## LIPO (Lipocalin), Salmo salar

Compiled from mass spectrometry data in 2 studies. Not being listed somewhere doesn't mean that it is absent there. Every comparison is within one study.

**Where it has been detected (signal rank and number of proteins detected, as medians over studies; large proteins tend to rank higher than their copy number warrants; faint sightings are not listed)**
blood serum — rank 290 of 440 (1 study)
telencephalon — rank 2200 of 9700 (1 study)
cerebellum — rank 2800 of 9300 (1 study)
pituitary gland — rank 2800 of 9400 (1 study)
medulla oblongata — rank 3000 of 9100 (1 study)
optic tectum — rank 3300 of 9400 (1 study)